Title: COPZ1 (Coatomer subunit zeta), Sus scrofa

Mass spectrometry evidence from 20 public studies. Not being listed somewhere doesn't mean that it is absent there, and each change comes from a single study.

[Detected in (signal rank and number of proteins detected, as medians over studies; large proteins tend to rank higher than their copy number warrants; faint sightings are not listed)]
  pancreas — #610 of 6500 (2 studies, 540 to 670)
  pancreatic ductal organoids — #840 of 8300 (1 study)
  liver — #800 of 5600 (1 study)
  stomach fundus — #870 of 2400 (1 study)
  airway leukocytes — #900 of 2400 (1 study)
  jejunum — #660 of 1300 (1 study)
  pituitary gland — #1500 of 6400 (1 study)
  jejunum (Sus scrofa domesticus with Porcine epidemic diarrhea virus) — #670 of 1300 (1 study)
  lung upper lobe — #1200 of 2900 (1 study)
  lung — #1500 of 4200 (2 studies, 1100 to 1900)
  peripheral blood mononuclear cells — #1200 of 2800 (1 study)
  longissimus dorsi muscle — #1700 of 5100 (1 study)
  lung lower lobe — #1400 of 3200 (1 study)
  jejunum — #1400 of 3500 (1 study)
  right atrium — #1800 of 5200 (1 study)
  breast — #1200 of 2200 (1 study)
  proximal colon — #1500 of 3500 (1 study)
  left atrium — #1800 of 5200 (1 study)
  endometrium — #2000 of 5100 (1 study)
  lung — #1900 of 4600 (1 study)
  stomach pylorus — #1500 of 3000 (1 study)
  left ventricle — #2000 of 5000 (1 study)
  right ventricle — #2100 of 5000 (1 study)
  ileum — #1700 of 3300 (1 study)
  cecum — #1900 of 3500 (1 study)
  heart left ventricle — #2400 of 3500 (1 study)
  cerebral cortex — #2800 of 4600 (1 study)
  anterior pituitary cells — #3800 of 6400 (1 study)

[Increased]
  skeletal muscle (tibialis cranialis) of 3.5-month-old pigs | Duchenne muscular dystrophy model (DMD exon 52 deletion) vs wild type | 1.7x (n=3)